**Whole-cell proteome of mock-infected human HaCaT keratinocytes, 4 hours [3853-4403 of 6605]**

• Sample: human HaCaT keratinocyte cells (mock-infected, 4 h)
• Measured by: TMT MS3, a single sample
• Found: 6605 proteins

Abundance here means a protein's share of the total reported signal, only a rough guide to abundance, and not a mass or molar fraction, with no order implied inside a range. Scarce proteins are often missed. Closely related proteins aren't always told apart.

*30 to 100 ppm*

| gene | accession |
| --- | --- |
| AAGAB | Q6PD74 |
| ABCB7 | O75027 |
| ABCC3 | O15438 |
| ABCG2 | Q9UNQ0 |
| ABHD14B | Q96IU4 |
| ABI1 | Q8IZP0 |
| ABL1 | P00519 |
| ABL2 | P42684 |
| ACADS | P16219 |
| ACBD6 | Q9BR61 |
| ACSF3 | Q4G176 |
| ADAP1 | O75689 |
| AFF1 | P51825 |
| AFG2B | Q9BVQ7 |
| AGO1 | Q9UL18 |
| AHR | P35869 |
| AK6 | Q9Y3D8 |
| AKT2 | P31751 |
| ALDOB | P05062 |
| ALG13 | Q9NP73 |
| ALG9 | Q9H6U8 |
| ANAPC4 | Q9UJX5 |
| ANKRD27 | Q96NW4 |
| ANO10 | Q9NW15 |
| AP1G2 | O75843 |
| AP3S1 | Q92572 |
| APOE | P02649 |
| ARAF | P10398 |
| ARHGAP10 | A1A4S6 |
| ARHGAP42 | A6NI28 |
| ARHGEF10 | O15013 |
| ARHGEF11 | O15085 |
| ARIH2 | O95376 |
| ASL | P04424 |
| ASPM | Q8IZT6 |
| ASXL2 | Q76L83 |
| ATE1 | O95260 |
| ATF2 | P15336 |
| ATP13A1 | Q9HD20 |
| ATP5F1D | P30049 |
| ATXN3 | P54252 |
| AUH | Q13825 |
| B3GLCT | Q6Y288 |
| BCKDHB | P21953 |
| BCL2L13 | Q9BXK5 |
| BECN1 | Q14457 |
| BIN1 | O00499 |
| BOLA3 | Q53S33 |
| BORCS5 | Q969J3 |
| BRD9 | Q9H8M2 |
| C5orf24 | Q7Z6I8 |
| CALD1 | Q05682 |
| CASP4 | P49662 |
| CASP7 | P55210 |
| CBX4 | O00257 |
| CC2D1B | Q5T0F9 |
| CCDC134 | Q9H6E4 |
| CCDC137 | Q6PK04 |
| CCDC22 | O60826 |
| CCDC59 | Q9P031 |
| CCDC9 | Q9Y3X0 |
| CCDC90B | Q9GZT6 |
| CCND1 | P24385 |
| CCNK | O75909 |
| CD47 | Q08722 |
| CDC42EP4 | Q9H3Q1 |
| CDC7 | O00311 |
| CDCA5 | Q96FF9 |
| CDCP1 | Q9H5V8 |
| CDH3 | P22223 |
| CDK16 | Q00536 |
| CDK7 | P50613 |
| CDR2 | Q01850 |
| CEP120 | Q8N960 |
| CEP290 | O15078 |
| CEP85 | Q6P2H3 |
| CFAP36 | Q96G28 |
| CHTF18 | Q8WVB6 |
| CIAO1 | O76071 |
| CISD2 | Q8N5K1 |
| CLCC1 | Q96S66 |
| CLNS1A | P54105 |
| CLOCK | O15516 |
| CNNM4 | Q6P4Q7 |
| CNOT4 | O95628 |
| CNTRL | Q7Z7A1 |
| COA3 | Q9Y2R0 |
| COA6 | Q5JTJ3 |
| COG7 | P83436 |
| COL4A2 | P08572 |
| COMMD10 | Q9Y6G5 |
| COMMD6 | Q7Z4G1 |
| COMTD1 | Q86VU5 |
| COQ3 | Q9NZJ6 |
| COX17 | Q14061 |
| COX6C | P09669 |
| COX7C | P15954 |
| CREB1 | P16220 |
| CRLF3 | Q8IUI8 |
| CTNNAL1 | Q9UBT7 |
| CTNNBIP1 | Q9NSA3 |
| CUSTOS | Q96C57 |
| CWC25 | Q9NXE8 |
| CXXC1 | Q9P0U4 |
| CYLD | Q9NQC7 |
| DAB2IP | Q5VWQ8 |
| DAG1 | Q14118 |
| DAGLB | Q8NCG7 |
| DAPK1 | P53355 |
| DBN1 | Q16643 |
| DCAF15 | Q66K64 |
| DCAF7 | P61962 |
| DDX52 | Q9Y2R4 |
| DDX59 | Q5T1V6 |
| DHCR7 | Q9UBM7 |
| DHRS7 | Q9Y394 |
| DHTKD1 | Q96HY7 |
| DNAAF2 | Q9NVR5 |
| DNAH5 | Q8TE73 |
| DNAJA3 | Q96EY1 |
| DNAJC17 | Q9NVM6 |
| DNAJC5 | Q9H3Z4 |
| DOHH | Q9BU89 |
| DPH6 | Q7L8W6 |
| DRG2 | P55039 |
| DSCC1 | Q9BVC3 |
| DUS3L | Q96G46 |
| DYRK1A | Q13627 |
| E2F4 | Q16254 |
| EAPP | Q56P03 |
| ECD | O95905 |
| ECE1 | P42892 |
| EEF2K | O00418 |
| ELF2 | Q15723 |
| ELOF1 | P60002 |
| ENOPH1 | Q9UHY7 |
| ENY2 | Q9NPA8 |
| EPB41L5 | Q9HCM4 |
| EPC1 | Q9H2F5 |
| EPHB3 | P54753 |
| EPHX1 | P07099 |
| EPN1 | Q9Y6I3 |
| ESCO2 | Q56NI9 |
| ETS1 | P14921 |
| EXOC6 | Q8TAG9 |
| EXOSC3 | Q9NQT5 |
| EXOSC6 | Q5RKV6 |
| EXPH5 | Q8NEV8 |
| FAH | P16930 |
| FAM107B | Q9H098 |
| FAM114A1 | Q8IWE2 |
| FAM118B | Q9BPY3 |
| FAM83G | A6ND36 |
| FARS2 | O95363 |
| FBXO28 | Q9NVF7 |
| FEM1B | Q9UK73 |
| FGD6 | Q6ZV73 |
| FHOD3 | Q2V2M9 |
| FIBP | O43427 |
| FLAD1 | Q8NFF5 |
| FMN1 | Q68DA7 |
| FRMPD3 | Q5JV73 |
| FTSJ1 | Q9UET6 |
| FUNDC2 | Q9BWH2 |
| GABARAPL1 | Q9H0R8 |
| GABARAPL2 | P60520 |
| GALK2 | Q01415 |
| GANC | Q8TET4 |
| GBE1 | Q04446 |
| GCDH | Q92947 |
| GDAP1 | Q8TB36 |
| GET4 | Q7L5D6 |
| GGA2 | Q9UJY4 |
| GGH | Q92820 |
| GGPS1 | O95749 |
| GIT2 | Q14161 |
| GMIP | Q9P107 |
| GMPPA | Q96IJ6 |
| GNA15 | P30679 |
| GNG12 | Q9UBI6 |
| GNS | P15586 |
| GOLM2 | Q6P4E1 |
| GPALPP1 | Q8IXQ4 |
| GPATCH1 | Q9BRR8 |
| GPR107 | Q5VW38 |
| GPR108 | Q9NPR9 |
| GPT2 | Q8TD30 |
| GPX4 | P36969 |
| GPX8 | Q8TED1 |
| GRK2 | P25098 |
| GRWD1 | Q9BQ67 |
| GSK3A | P49840 |
| GSK3B | P49841 |
| GSPT2 | Q8IYD1 |
| GSTCD | Q8NEC7 |
| GSTT2 | P0CG29 |
| GUF1 | Q8N442 |
| H2BC26 | Q8N257 |
| HACD3 | Q9P035 |
| HACL1 | Q9UJ83 |
| HARS2 | P49590 |
| HAUS3 | Q68CZ6 |
| HAUS4 | Q9H6D7 |
| HCAR2 | Q8TDS4 |
| HCCS | P53701 |
| HEATR5A | Q86XA9 |
| HIKESHI | Q53FT3 |
| HIRA | P54198 |
| HIRIP3 | Q9BW71 |
| HLA-B | P01889 |
| HOOK2 | Q96ED9 |
| HSD17B8 | Q92506 |
| HSF1 | Q00613 |
| HSPA12A | O43301 |
| HSPG2 | P98160 |
| ICAM1 | P05362 |
| ID1 | P41134 |
| IFT52 | Q9Y366 |
| IKBIP | Q70UQ0 |
| IMP3 | Q9NV31 |
| IMP4 | Q96G21 |
| INAVA | Q3KP66 |
| ING1 | Q9UK53 |
| ING2 | Q9H160 |
| INTS10 | Q9NVR2 |
| INTS11 | Q5TA45 |
| IRF2 | P14316 |
| IRF2BP2 | Q7Z5L9 |
| IRS2 | Q9Y4H2 |
| ITGBL1 | O95965 |
| KATNA1 | O75449 |
| KBTBD7 | Q8WVZ9 |
| KCTD9 | Q7L273 |
| KDM2B | Q8NHM5 |
| KDM6A | O15550 |
| KIF18A | Q8NI77 |
| KIFC3 | Q9BVG8 |
| KLF16 | Q9BXK1 |
| LACTB | P83111 |
| LAMA2 | P24043 |
| LAMB2 | P55268 |
| LANCL1 | O43813 |
| LEMD2 | Q8NC56 |
| LIG4 | P49917 |
| LIN54 | Q6MZP7 |
| LIN9 | Q5TKA1 |
| LRP2 | P98164 |
| LSM1 | O15116 |
| LSM6 | P62312 |
| M6PR | P20645 |
| MAGI3 | Q5TCQ9 |
| MAN2B1 | O00754 |
| MAP1LC3B | Q9GZQ8 |
| MAPK13 | O15264 |
| MAPKBP1 | O60336 |
| MARCKSL1 | P49006 |
| MARK1 | Q9P0L2 |
| MARS2 | Q96GW9 |
| MCAT | Q8IVS2 |
| MCC | P23508 |
| MCRS1 | Q96EZ8 |
| MED16 | Q9Y2X0 |
| MED26 | O95402 |
| MED4 | Q9NPJ6 |
| MED8 | Q96G25 |
| MEMO1 | Q9Y316 |
| METTL2A | Q96IZ6 |
| MICALL2 | Q8IY33 |
| MID1 | O15344 |
| MIEF1 | Q9NQG6 |
| MIF4GD | A9UHW6 |
| MIOS | Q9NXC5 |
| MLLT1 | Q03111 |
| MMS22L | Q6ZRQ5 |
| MOB2 | Q70IA6 |
| MOB4 | Q9Y3A3 |
| MOSPD2 | Q8NHP6 |
| MPG | P29372 |
| MRPL17 | Q9NRX2 |
| MRPL27 | Q9P0M9 |
| MRPL43 | Q8N983 |
| MRPS12 | O15235 |
| MRPS18A | Q9NVS2 |
| MRPS26 | Q9BYN8 |
| MTCH1 | Q9NZJ7 |
| MTMR10 | Q9NXD2 |
| MTPN | P58546 |
| MTSS2 | Q765P7 |
| MTUS1 | Q9ULD2 |
| MTX1 | Q13505 |
| MVB12A | Q96EY5 |
| MYG1 | Q9HB07 |
| MYO9A | B2RTY4 |
| NAB2 | Q15742 |
| NAE1 | Q13564 |
| NARS2 | Q96I59 |
| NAT1 | P18440 |
| NAXD | Q8IW45 |
| NCAPH2 | Q6IBW4 |
| NCDN | Q9UBB6 |
| NCEH1 | Q6PIU2 |
| NDUFA12 | Q9UI09 |
| NDUFA5 | Q16718 |
| NDUFA8 | P51970 |
| NDUFAF7 | Q7L592 |
| NDUFB4 | O95168 |
| NDUFB5 | O43674 |
| NDUFS2 | O75306 |
| NDUFS5 | O43920 |
| NDUFS6 | O75380 |
| NEBL | O76041 |
| NENF | Q9UMX5 |
| NFKBIB | Q15653 |
| NGDN | Q8NEJ9 |
| NIF3L1 | Q9GZT8 |
| NME7 | Q9Y5B8 |
| NOA1 | Q8NC60 |
| NOL9 | Q5SY16 |
| NSMCE1 | Q8WV22 |
| NSMCE2 | Q96MF7 |
| NUDT15 | Q9NV35 |
| NUDT16L1 | Q9BRJ7 |
| NUMB | P49757 |
| OCRL | Q01968 |
| ODR4 | Q5SWX8 |
| ORC3 | Q9UBD5 |
| ORC6 | Q9Y5N6 |
| OSBPL2 | Q9H1P3 |
| OSBPL9 | Q96SU4 |
| OTUD5 | Q96G74 |
| PAAT | Q9H8K7 |
| PAPOLG | Q9BWT3 |
| PAXIP1 | Q6ZW49 |
| PDCD6 | O75340 |
| PDP1 | Q9P0J1 |
| PEA15 | Q15121 |
| PEX3 | P56589 |
| PFDN2 | Q9UHV9 |
| PFKFB3 | Q16875 |
| PGRMC2 | O15173 |
| PHF8 | Q9UPP1 |
| PHLDA1 | Q8WV24 |
| PHLDA3 | Q9Y5J5 |
| PHRF1 | Q9P1Y6 |
| PIH1D1 | Q9NWS0 |
| PIK3CA | P42336 |
| PIK3CB | P42338 |
| PIKFYVE | Q9Y2I7 |
| PIN1 | Q13526 |
| PJA2 | O43164 |
| PLEKHA7 | Q6IQ23 |
| PLEKHF2 | Q9H8W4 |
| PLOD2 | O00469 |
| PMM1 | Q92871 |
| POLE2 | P56282 |
| POLE4 | Q9NR33 |
| POLR2H | P52434 |
| POLR2J | P52435 |
| POLR2L | P62875 |
| POLR3D | P05423 |
| PPP1CA | P62136 |
| PPP1R13B | Q96KQ4 |
| PPP1R14B | Q96C90 |
| PPP2CB | P62714 |
| PPP2R2B | Q00005 |
| PPP3R1 | P63098 |
| PRDM2 | Q13029 |
| PREB | Q9HCU5 |
| PRKD2 | Q9BZL6 |
| PRKRA | O75569 |
| PSMB10 | P40306 |
| PSMB8 | P28062 |
| PTAR1 | Q7Z6K3 |
| PTDSS2 | Q9BVG9 |
| PTGR3 | Q8N4Q0 |
| PTHLH | P12272 |
| PTP4A2 | Q12974 |
| PTPN6 | P29350 |
| PTPN9 | P43378 |
| PTPRA | P18433 |
| PTPRF | P10586 |
| PTPRS | Q13332 |
| PVR | P15151 |
| PYROXD1 | Q8WU10 |
| QNG1 | Q5T6V5 |
| QRICH1 | Q2TAL8 |
| QSOX1 | O00391 |
| RAB11FIP5 | Q9BXF6 |
| RAB12 | Q6IQ22 |
| RAB18 | Q9NP72 |
| RAB35 | Q15286 |
| RAB38 | P57729 |
| RAB5B | P61020 |
| RABEP2 | Q9H5N1 |
| RAPGEFL1 | Q9UHV5 |
| RARS2 | Q5T160 |
| RASA2 | Q15283 |
| RASA4B | C9J798 |
| RBMXL3 | Q8N7X1 |
| REXO2 | Q9Y3B8 |
| RFX1 | P22670 |
| RFX5 | P48382 |
| RGS3 | P49796 |
| RHOT2 | Q8IXI1 |
| RIOK3 | O14730 |
| RIPK1 | Q13546 |
| RND3 | P61587 |
| RP2 | O75695 |
| RP9 | Q8TA86 |
| RPA3 | P35244 |
| RPAP1 | Q9BWH6 |
| RPRD1B | Q9NQG5 |
| RTN4IP1 | Q8WWV3 |
| SAP130 | Q9H0E3 |
| SAP30 | O75446 |
| SCAMP1 | O15126 |
| SDC1 | P18827 |
| SDHAF2 | Q9NX18 |
| SEC14L2 | O76054 |
| SENP1 | Q9P0U3 |
| SENP6 | Q9GZR1 |
| SEPHS1 | P49903 |
| SETD1A | O15047 |
| SH3D19 | Q5HYK7 |
| SHPRH | Q149N8 |
| SHROOM3 | Q8TF72 |
| SIRT3 | Q9NTG7 |
| SLAIN2 | Q9P270 |
| SLC1A4 | P43007 |
| SLC20A2 | Q08357 |
| SLC27A3 | Q5K4L6 |
| SLC38A1 | Q9H2H9 |
| SLC7A6OS | Q96CW6 |
| SLC9A1 | P19634 |
| SLF1 | Q9BQI6 |
| SMAP1 | Q8IYB5 |
| SMARCA2 | P51531 |
| SMARCB1 | Q12824 |
| SMTN | P53814 |
| SNX4 | O95219 |
| SOAT1 | P35610 |
| SORL1 | Q92673 |
| SP4 | Q02446 |
| SPICE1 | Q8N0Z3 |
| SRGAP1 | Q7Z6B7 |
| SRGAP3 | O43295 |
| SRR | Q9GZT4 |
| SSH2 | Q76I76 |
| STARD5 | Q9NSY2 |
| STAT2 | P52630 |
| STAT5B | P51692 |
| STK38L | Q9Y2H1 |
| STON1 | Q9Y6Q2 |
| STX3 | Q13277 |
| STX4 | Q12846 |
| SULF2 | Q8IWU5 |
| SUPT20H | Q8NEM7 |
| SUPT7L | O94864 |
| SUZ12 | Q15022 |
| SYPL1 | Q16563 |
| TADA3 | O75528 |
| TAF12 | Q16514 |
| TAF2 | Q6P1X5 |
| TAF3 | Q5VWG9 |
| TAF7 | Q15545 |
| TAF9 | Q16594 |
| TARS3 | A2RTX5 |
| TBC1D10B | Q4KMP7 |
| TBC1D15 | Q8TC07 |
| TBK1 | Q9UHD2 |
| TCF3 | P15923 |
| TGFB1I1 | O43294 |
| THBD | P07204 |
| THEM4 | Q5T1C6 |
| THG1L | Q9NWX6 |
| THOC6 | Q86W42 |
| THOC7 | Q6I9Y2 |
| TIGAR | Q9NQ88 |
| TIMM23 | O14925 |
| TINAGL1 | Q9GZM7 |
| TJP3 | O95049 |
| TLE4 | Q04727 |
| TLK2 | Q86UE8 |
| TMCC3 | Q9ULS5 |
| TMEM109 | Q9BVC6 |
| TMEM11 | P17152 |
| TMEM30A | Q9NV96 |
| TMEM87A | Q8NBN3 |
| TMX2 | Q9Y320 |
| TNFAIP3 | P21580 |
| TNRC18 | O15417 |
| TONSL | Q96HA7 |
| TPBG | Q13641 |
| TRAPPC2L | Q9UL33 |
| TRAPPC9 | Q96Q05 |
| TRIM4 | Q9C037 |
| TRMT10A | Q8TBZ6 |
| TSC1 | Q92574 |
| TSC22D4 | Q9Y3Q8 |
| TSN | Q15631 |
| TTC13 | Q8NBP0 |
| TTC17 | Q96AE7 |
| TTC38 | Q5R3I4 |
| TUBGCP5 | Q96RT8 |
| TUT1 | Q9H6E5 |
| TWNK | Q96RR1 |
| TXNL4B | Q9NX01 |
| TYMP | P19971 |
| TYSND1 | Q2T9J0 |
| UAP1L1 | Q3KQV9 |
| UBE2E1 | P51965 |
| UBE2G1 | P62253 |
| UBE2H | P62256 |
| UBE2R2 | Q712K3 |
| UBN1 | Q9NPG3 |
| UBOX5 | O94941 |
| UBQLN4 | Q9NRR5 |
| UCK2 | Q9BZX2 |
| USP11 | P51784 |
| USP3 | Q9Y6I4 |
| USP40 | Q9NVE5 |
| UTP3 | Q9NQZ2 |
| VARS2 | Q5ST30 |
| VPS13D | Q5THJ4 |
| VPS25 | Q9BRG1 |
| VPS51 | Q9UID3 |
| WAC | Q9BTA9 |
| WDR37 | Q9Y2I8 |
| WDR73 | Q6P4I2 |
| WDR82 | Q6UXN9 |
| WDR91 | A4D1P6 |
| WFS1 | O76024 |
| WWTR1 | Q9GZV5 |
| XDH | P47989 |
| XPC | Q01831 |
| YIPF3 | Q9GZM5 |
| YY1 | P25490 |
| ZC2HC1A | Q96GY0 |
| ZC3H8 | Q8N5P1 |
| ZCCHC2 | Q9C0B9 |
| ZFAND5 | O76080 |
| ZFP64 | Q9NTW7 |
| ZMIZ2 | Q8NF64 |
| ZNF143 | P52747 |
| ZNF217 | O75362 |
| ZNF385A | Q96PM9 |
| ZNF644 | Q9H582 |
| ZNF800 | Q2TB10 |
| ZNF845 | Q96IR2 |
| ZNG1B | Q8IUF1 |
| ZNHIT2 | Q9UHR6 |